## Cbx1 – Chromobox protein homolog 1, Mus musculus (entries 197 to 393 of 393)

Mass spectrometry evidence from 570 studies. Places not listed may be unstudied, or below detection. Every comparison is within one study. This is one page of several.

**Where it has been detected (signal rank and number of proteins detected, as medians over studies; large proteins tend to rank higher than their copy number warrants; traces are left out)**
  neocortex  rank 2200 of 5100 (1 study)
  fibroblasts  rank 2400 of 6400 (2 studies, 1700 to 3100)
  peritoneal mast cells  rank 2100 of 4700 (1 study)
  heart  rank 2000 of 4500 (18 studies, middle half 1700 to 2800)
  neuroblastoma tumor  rank 2800 of 8200 (2 studies, 1300 to 4200)
  liver  rank 2200 of 5400 (55 studies, middle half 1700 to 3000)
  neural retina  rank 2400 of 6200 (2 studies, 1200 to 3600)
  bone marrow-derived dendritic cells  rank 1700 of 3200 (1 study)
  T-cell blasts  rank 2000 of 4100 (1 study)
  hippocampal graft (Homo sapiens with Mus musculus)  rank 2700 of 7600 (1 study)
  ileum  rank 2400 of 6100 (1 study)
  osteoclasts  rank 1800 of 3400 (1 study)
  1-cell embryo  rank 1500 of 2500 (1 study)
  B16-F10 cells  rank 2700 of 7400 (1 study)
  synovial fluid cells  rank 1800 of 3100 (1 study)
  brown adipose tissue  rank 2200 of 4700 (7 studies, 1800 to 3300)
  muscle satellite cells  rank 1700 of 2700 (1 study)
  reprogrammed hepatocytes  rank 2000 of 3800 (1 study)
  spinal cord  rank 1900 of 3500 (3 studies, 1800 to 3900)
  liver sinusoidal endothelial cells  rank 2600 of 6500 (1 study)
  sciatic nerve  rank 2400 of 5500 (4 studies, 1600 to 2700)
  lung neutrophils  rank 2100 of 4000 (2 studies, 1700 to 2500)
  N9 microglia  rank 2600 of 6300 (1 study)
  colon epithelial cells  rank 2500 of 5800 (4 studies, 1300 to 3300)
  ML-1 cells  rank 2800 of 7000 (1 study)
  cardiac outflow tract  rank 2600 of 6200 (1 study)
  brain  rank 2600 of 6000 (25 studies, middle half 2000 to 3300)
  olfactory bulb  rank 2000 of 3600 (3 studies, 1300 to 2700)
  Hoxb8-derived neutrophils  rank 2100 of 3900 (1 study)
  hippocampal neurons  rank 2900 of 7300 (2 studies, 2800 to 3100)
  full-grown oocytes  rank 2000 of 3200 (2 studies, 1200 to 2800)
  cytotoxic T cells  rank 2800 of 6600 (5 studies, 1200 to 3500)
  distal colon  rank 2700 of 6000 (1 study)
  cecum  rank 2300 of 4200 (1 study)
  Th2 cells  rank 3000 of 7200 (2 studies, 2100 to 3900)
  aorta  rank 2400 of 4400 (3 studies, 1100 to 2600)
  cerebral cortex  rank 2900 of 6600 (9 studies, middle half 2600 to 4100)
  adipose tissue  rank 2900 of 6500 (1 study)
  peripheral nerve  rank 2000 of 2900 (1 study)
  proximal colon  rank 2800 of 5900 (1 study)
  cortical astrocytes  rank 2900 of 6500 (1 study)
  preosteoclasts  rank 2700 of 5600 (1 study)
  activated splenocytes  rank 2600 of 5000 (1 study)
  cultured hippocampal neurons  rank 2400 of 4400 (1 study)
  pancreatic islets  rank 2800 of 5900 (5 studies, 1200 to 3800)
  right ventricle  rank 2600 of 4900 (1 study)
  MIN6 cells  rank 2800 of 5600 (2 studies, 1600 to 3900)
  epididymal white adipose tissue  rank 2800 of 5500 (4 studies, 1500 to 3200)
  calvaria  rank 2600 of 4600 (1 study)
  primary neurons  rank 3700 of 9200 (1 study)
  liver endothelial cells  rank 2500 of 4100 (1 study)
  soleus muscle  rank 2700 of 4600 (4 studies, 1600 to 3200)
  astrocytes  rank 3300 of 6800 (2 studies, 3100 to 3500)
  quadriceps muscle  rank 2700 of 4700 (2 studies, 2700 to 2800)
  left ventricle  rank 2900 of 5100 (2 studies, 2800 to 2900)
  immortalized macrophages  rank 2800 of 4900 (1 study)
  muscle  rank 2400 of 3500 (1 study)
  bEnd.3 cells  rank 3000 of 5300 (2 studies, 2500 to 3500)
  embryo head  rank 3500 of 7400 (1 study)
  hippocampus  rank 3300 of 6500 (13 studies, middle half 2400 to 3600)
  cardiomyocytes  rank 3100 of 5800 (2 studies, 2600 to 3600)
  pericytes  rank 3000 of 5000 (1 study)
  lung fibroblasts  rank 3600 of 7100 (1 study)
  hippocampal CA pyramidal cell layer  rank 2600 of 3800 (1 study)
  mast cells  rank 3500 of 6600 (1 study)
  Th17 cells  rank 3400 of 6000 (1 study)
  striatum  rank 3700 of 6500 (5 studies, 3000 to 4400)
  hypothalamus  rank 3700 of 6600 (2 studies, 3300 to 4200)
  kidney tubules  rank 3800 of 6100 (2 studies, 3200 to 4300)
  prefrontal cortex  rank 3900 of 6300 (2 studies, 3700 to 4000)
  left atrium  rank 3800 of 5500 (1 study)
  thalamus  rank 5200 of 8800 (1 study)

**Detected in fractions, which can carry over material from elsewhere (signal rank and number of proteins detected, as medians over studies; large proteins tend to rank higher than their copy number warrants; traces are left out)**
  dental epithelium, nucleus  rank 99 of 2000 (1 study)
  embryonic stem cells, nucleus  rank 170 of 4200 (3 studies, 100 to 550)
  embryonic stem cells, mitotic chromosomes  rank 200 of 3100 (1 study)
  brain, nucleus  rank 240 of 3100 (1 study)
  brain microvessels, microvascular fragments  rank 470 of 9100 (1 study)
  retina outer nuclear layer, outer nuclear layer  rank 330 of 3200 (1 study)
  cortical cultures, culture medium (Mus musculus with Human alphaherpesvirus 1)  rank 310 of 2600 (1 study)
  liver, nucleus  rank 330 of 2800 (1 study)
  embryonic stem cells, chromatin  rank 370 of 3400 (6 studies, 66 to 1000)
  Neuro-2a cells, insoluble fraction  rank 190 of 800 (1 study)
  hepatic stellate cells, cytosol  rank 400 of 3100 (1 study)
  forebrain excitatory neurons, nucleus  rank 350 of 2100 (1 study)
  mesothelial cells, cytosol  rank 500 of 4200 (1 study)
  pluripotent stem cells, chromatin  rank 590 of 5600 (1 study)
  bone marrow neutrophils, neutrophil extracellular traps (Mus musculus with SFTS virus)  rank 520 of 4200 (1 study)
  cortical cultures, culture medium  rank 400 of 2500 (1 study)
  small intestinal epithelial cells, cytosol  rank 570 of 4900 (1 study)
  dental epithelium, cytoplasm  rank 230 of 790 (1 study)
  brain, pericentric heterochromatin  rank 480 of 2800 (1 study)
  early differentiated embryonic stem cells, chromatin  rank 770 of 4200 (1 study)
  C2C12 cells, nucleus  rank 970 of 5800 (1 study)
  liver, pericentric heterochromatin  rank 600 of 2100 (1 study)
  pancreas, soluble fraction  rank 830 of 4000 (1 study)
  bone marrow neutrophils, neutrophil extracellular traps  rank 890 of 4600 (1 study)
  mesothelial cells, membranes  rank 1000 of 6000 (1 study)
  embryonic stem cells, cytosol  rank 830 of 3300 (1 study)
  kidney, nuclear extract  rank 1200 of 7200 (1 study)
  stem cells, chromatin  rank 970 of 4300 (1 study)
  cerebral cortex, cytosol  rank 1500 of 8200 (1 study)
  cancer-associated fibroblasts, culture medium  rank 1000 of 3400 (1 study)
  small intestinal epithelial cells, membranes  rank 1400 of 6400 (1 study)
  lung, nuclear extract  rank 1500 of 7400 (1 study)
  gonadal white adipocytes, culture medium  rank 1500 of 6900 (1 study)
  hippocampus, cytosol  rank 1700 of 7800 (1 study)
  bone marrow, cytoplasm  rank 2400 of 8000 (1 study)

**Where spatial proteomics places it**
  nucleus, including nuclear pore complex  cortical neurons

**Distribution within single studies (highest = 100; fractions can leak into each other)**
  microglia 100, cultured microglia 33, BV-2 cells 12
  cerebellum 100, cerebral cortex 39, hippocampus 38
  small intestine 100, kidney 97, large intestine 91, skeletal muscle 86, down to spleen 9
  fractions of neural stem cells: nucleus 100, cytosol 40, whole 22
  cerebellum 100, olfactory bulb 72, frontal cortex 56, hippocampus 46, down to septum 35

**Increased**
  trametinib plus nintedanib (3 days) vs untreated, in secreted proteins in concentrated culture supernatant of mouse 9091 pancreatic cancer cells: 4.8× (n=3)
  trametinib plus nintedanib (7 days) vs untreated, in secreted proteins in concentrated culture supernatant of mouse 9091 pancreatic cancer cells: 7.1× (n=3)
  rapamycin vs no rapamycin, both with anti-IgM + anti-CD40 + IL-4, in primary B cells from mouse lymph nodes, activated in culture: 2× (n=3)
  blastocyst vs full-grown oocyte, in blastocysts from C57BL/6J female x PWK/PhJ male mice, cultured in vitro from 8-cell embryos vs full-grown oocytes of C57BL/6J female mice: 3.1× (n=2)
  neonatal vs normal-hearing adult, in cochleae of male BALB/c mice vs cochleae of adult male BALB/c mice: 4.3× (n=3)
  48 h of epiblast-like cell induction vs untreated, in mouse embryonic stem cells (E14TG2a) differentiated towards epiblast-like cells: 1.6× (n=4)
  LPS (6 h) vs untreated, in MARCKS knockout cells, in immortalized mouse macrophages with CRISPR MARCKS knockout: 1.7× (n=3)
  wild-type Citrobacter rodentium infection vs uninfected, in intestinal epithelial cells isolated from the colon of mice: 1.3× (n=2)
  unilateral ureteral obstruction vs sham operation, in kidney of adult mice: 3.3× (n=5)
  IL-4 vs untreated, in cultured primary mouse mast cells: 2.5× (n=4)
  IgE and IL-4 vs untreated, in cultured primary mouse mast cells: 2.8× (n=4)
  IgE and IL-33 vs untreated, in cultured primary mouse mast cells: 2.8× (n=4)
  IL-4 and IL-33 vs untreated, in cultured primary mouse mast cells: 3.6× (n=4)
  IgE, IL-4 and IL-33 vs untreated, in cultured primary mouse mast cells: 2.9× (n=4)
  osmotic stress (sucrose 450 mosm/L, 24 h) vs control medium, both mock transfected, in mouse embryonic fibroblast (MEF) cells: 1.6× (n=5)
  4F mini-oocytes (day 21) vs in vivo fully grown oocytes, in oocyte-like cells (mini-oocytes) induced in culture from mouse embryonic stem cells vs fully grown oocytes collected from ovaries of mice: 4.1× (n=3)
  8F mini-oocytes (day 21) vs in vivo fully grown oocytes, in oocyte-like cells (mini-oocytes) induced in culture from mouse embryonic stem cells vs fully grown oocytes collected from ovaries of mice: 2.3× (n=3)
  smooth muscle-specific LRP1 knockout vs wild type, in superior mesenteric artery of 14-week-old mice: 1.7× (n=4)

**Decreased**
  LPS + IL-4 stimulation vs naive, in primary B cells from mouse lymph nodes, activated in culture: 3× (n=3)
  activated vs naive, in primary B cells from mouse lymph nodes: 1.8× (n=3)
  LPS and IL-4 (24 h) vs naive, in CD19+ B cells sorted from lymph nodes of adult C57BL/6 mice: 2.5× (n=3)
  anti-CD40 (40 h) vs naive, in B cells purified from lymph nodes of adult C57BL/6 mice: 1.6× (n=3)
  anti-CD40 + IL-4 (40 h) vs naive, in B cells purified from lymph nodes of adult C57BL/6 mice: 2.9× (n=3)
  anti-IgM (40 h) vs naive, in B cells purified from lymph nodes of adult C57BL/6 mice: 3.3× (n=3)
  anti-IgM + anti-CD40 (40 h) vs naive, in B cells purified from lymph nodes of adult C57BL/6 mice: 4.2× (n=3); this study has 2 more such comparisons
  4 weeks vs 1 week of age, in brain of C57BL/6J mice: 1.5× (n=9)
  CD3/CD28 activation for 48 h vs non-stimulated, empty vector, in primary CD4+ T cells from mice transduced with an empty vector: 1.7× (n=4)
  CD3/CD28 stimulation for 48 h vs not stimulated, Foxk1 knockout, in CD8+ T cells from wild-type mice: 3.1× (n=4)
  C. rodentium-attached vs non-attached cells, wild-type infection at 6 dpi, in EpCAM+ colonic epithelial cells sorted from distal colon of C57BL/6 mice: 1.4× (n=3)
  Beng50 vs untreated, wild-type cells, in cultured mouse cells with wild-type ZNG1: 1.8× (n=4)
  day 3 vs day 0 of reprogramming, CYLD-deficient, in mouse embryonic fibroblasts and early iPSC colonies during reprogramming with Yamanaka factors: 1.6× (n=3)
  cyclopiazonic acid (36 h) vs untreated, in cranial motor neurons induced from mouse embryonic stem cells: 1.6× (n=2)
  120 h vs 0 h, in mouse embryonic stem cell-derived gastruloids: 1.8× (n=3)
  day 4 neutrophils vs day 0 progenitors, control cells, in neutrophils differentiated from mouse Hoxb8 cells for 4 days vs mouse Hoxb8 cell-derived progenitors, before differentiation: 1.7× (n=3)
  differentiated enterocyte-like state (Wnt inhibition with IWP-2) vs crypt-like state (Wnt stimulation with CHIR99021), in mini-gut organoids grown from mouse Lgr5+ intestinal stem cells in Matrigel: 1.8× (n=3)
  differentiated (Wnt inhibition, IWP-2) vs crypt-like (Wnt stimulation, CHIR99021), in mini-gut organoids grown in Matrigel from mouse Lgr5+ intestinal stem cells: 1.9× (n=3)
  4 weeks vs 1 week of age, in kidney of C57BL/6J mice: 2.1× (n=10)
  ischemia-reperfusion injury vs sham, both on methionine-deprived diet, in kidney of male mice: 1.5× (n=3)
  postnatal day 1 vs embryonic day 15.5, wild type, in whole lenses of postnatal day 1 C57BL/6J mice vs whole lenses of embryonic day 15.5 C57BL/6J mice: 1.4× (n=3)
  24 h activation with anti-CD3/CD28 vs resting, young mice, in naive CD4+ T cells purified from spleens of mice: 2.1× (n=3)
  valinomycin vs vehicle, in mouse NIH-3T3 fibroblasts: 2× (n=3)
  postnatal day 5 vs day 2, in oocytes isolated from mouse ovaries: 2× (n=6)
  DMXAA (4 h) vs DMSO, in serum-free conditioned medium of mouse RAW264.7 macrophage cells: 1.8× (n=3)
  rd10 retinal degeneration vs wild type, in retinas of young adult C57BL/6J mice raised in the dark until P28 then in cyclic light: 1.7× (n=6)
  round spermatids vs late diplotene spermatocytes, in sorted male germ cells from mouse testis: 1.6× (n=3)
  activated (CD11a-positive) vs control (CD11a-negative) CD4+ T cells, in wild-type mice, in flow-sorted splenic CD4+ T cells from Plasmodium chabaudi-infected mice at day 6 of infection: 3× (n=3)
  activated (CD11a-positive) vs control (CD11a-negative) CD4+ T cells, in P2rx7 knockout mice, in flow-sorted splenic CD4+ T cells from Plasmodium chabaudi-infected mice at day 6 of infection: 4.6× (n=3)
  exercise training vs sedentary, in triceps muscle of mice: 1.9× (n=5)

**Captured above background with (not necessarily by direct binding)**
  TUBA4A pull-down vs GFP alone, in affinity pull-downs from cultured mouse cells: 2.4× (n=8)
  EdU pulse vs DMSO control, harvested immediately, in streptavidin pull-downs of EdU-labelled DNA-bound proteins from murine polyomavirus-infected C57 mouse embryonic fibroblasts: 30× (n=5)
  EdU pulse-chase (2 h) vs DMSO control with 2 h chase, in streptavidin pull-downs of EdU-labelled DNA-bound proteins from murine polyomavirus-infected C57 mouse embryonic fibroblasts: 6.6× (n=5)
  FOXL2 antibody pull-down vs no-antibody control, E14.5, in chromatin from ovaries of E14.5 C57BL/6 mouse embryos: quantified only in E14.5 FOXL2 (n=2)
  CBX1 reader-BASU pull-down vs nuclear BASU alone, in streptavidin pull-downs of nuclear lysates from mouse embryonic stem cells expressing BASU-tagged constructs: quantified only in CBX1 reader (n=4)
  BirA*-LSD1 pull-down vs BirA*-NLS, before retinoic acid, in streptavidin pull-downs from mouse embryonic stem cells stably expressing BirA* fusion proteins: 2.5× (n=4)
  BirA*-LSD1 pull-down vs BirA*-NLS, retinoic acid for 24 h, in streptavidin pull-downs from mouse embryonic stem cells stably expressing BirA* fusion proteins: 2.9× (n=4)
  Morc3-3xFLAG pull-down vs untagged control pull-down, in anti-FLAG pull-downs from crosslinked chromatin of mouse embryonic stem cells: 9.6× (n=3)
  wild-type Morc3-3xFLAG rescue pull-down vs untagged control pull-down, in anti-FLAG pull-downs from crosslinked chromatin of mouse embryonic stem cells: quantified only in Morc3 wt rescue (n=3)
  TRF2 ChIP vs IgG ChIP, in ChIP pull-downs of crosslinked chromatin from mouse R1E embryonic stem cells: quantified only in TRF2 ChIP (n=4)
  biotin-labelled p300 proximity pull-down vs no-biotin control, in streptavidin pull-downs from mouse embryonic stem cells expressing a p300 proximity-labelling fusion: quantified only in Plus biotin (n=6)
  ADNP-Avi-3xFLAG pull-down vs untagged control, in streptavidin pull-downs from mouse embryonic stem cells: 140× (n=3)
  ADNP2-Avi-3xFLAG pull-down vs untagged control, in streptavidin pull-downs from mouse embryonic stem cells: 27× (n=3)
  ADNP-3xFLAG-V5 pull-down vs untagged parental control, in tag pull-downs from mouse embryonic stem cells: quantified only in ADNP WT (n=3)
  BRD2 (anti-mAID) pull-down vs IgG control, in anti-mAID pull-downs from nuclear extracts of mouse embryonic stem cells with endogenous BRD2-mAID-V5: quantified only in BRD2 pull-down (n=3)
  FOXL2 antibody pull-down vs no-antibody control, 8 weeks, in chromatin from ovaries of 8-week-old C57BL/6 mice: quantified only in 8 wk FOXL2 (n=4)

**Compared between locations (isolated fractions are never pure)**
  isolated brain endothelial cells vs full brain tissue, in Mus musculus: 9.7× higher (n=4)
  cerebellum vs frontal cortex, in Mus musculus: 1.8× higher (n=8)
  dentate gyrus granule cells vs CA pyramidal cells, in Mus musculus: 3.1× higher (n=2)
  dorsal spinal cord vs dorsal root ganglia, in Mus musculus: 1.7× lower (n=6)
  kidney vs liver, ZT4, in Mus musculus nuclear extract: 2.3× higher (n=3)
  kidney vs liver, ZT7, in Mus musculus nuclear extract: 1.9× higher (n=3)
  Lgr5-high cells vs Lgr5-low cells, in Mus musculus: 2.3× higher (n=12)
  lung vs liver, ZT7, in Mus musculus nuclear extract: 1.7× higher (n=3)
  lung vs liver, ZT10, in Mus musculus nuclear extract: 2.6× higher (n=3)
  nucleus vs whole cell input, in mouse neural stem cells: 4.6× higher (n=4)
  nucleus vs cytosol, in mouse neural stem cells: 2.4× higher (n=4)
  preCFU-E vs preMegE, both wild type, in Mus musculus: 1.7× lower (n=3)
  outer nuclear layer vs photoreceptor segments, in control mice, in Mus musculus: 12× higher (n=6)
  TIS vs parental cell lysate, in Mus musculus T-cell blasts: quantified only in CD4 T cells (n=3)
  TIS vs parental cell lysate, in Mus musculus T-cell blasts: quantified only in CD8 T cells (n=3)
  exosomes vs parental cell lysate, in Mus musculus T-cell blasts: quantified only in CD8 T cells (n=3)

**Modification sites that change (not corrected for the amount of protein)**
  S89 phosphorylation (P83917): JAK2 V617F vs wild-type JAK2, both untreated, in mouse Ba/F3 pro-B cells expressing JAK2: 4.4× lower (n=4)
  S89 phosphorylation (P83917): 450 mOsm/l medium vs 350 mOsm/l control, both at 37 °C, in quiescent primary lung fibroblasts from mice, grown to confluence in culture: 1.5× higher (n=2)
  S89 phosphorylation (P83917): 32 °C vs 37 °C, both in 350 mOsm/l medium, in quiescent primary lung fibroblasts from mice, grown to confluence in culture: 2× lower (n=2)
  S91 phosphorylation (P83917): JAK2 V617F vs wild-type JAK2, both untreated, in mouse Ba/F3 pro-B cells expressing JAK2: 19× lower (n=4)